Tc00.1047053508387.160 Phosphatidylinositol 4-phosphate 5-kinase, Trypanosoma cruzi

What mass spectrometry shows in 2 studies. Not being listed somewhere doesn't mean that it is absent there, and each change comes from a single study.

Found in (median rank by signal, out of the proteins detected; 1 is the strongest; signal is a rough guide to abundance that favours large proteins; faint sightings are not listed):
epimastigotes: no. 1400 of 7500 (1 study)
cultured cells: no. 1300 of 1900 (1 study)
trypomastigotes: no. 1800 of 3400 (1 study)

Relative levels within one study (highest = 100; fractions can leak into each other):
epimastigotes 100, trypomastigotes 67, amastigotes 14

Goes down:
amastigote vs epimastigote stage — Trypanosoma cruzi CL Brener parasites — 7× (n=8)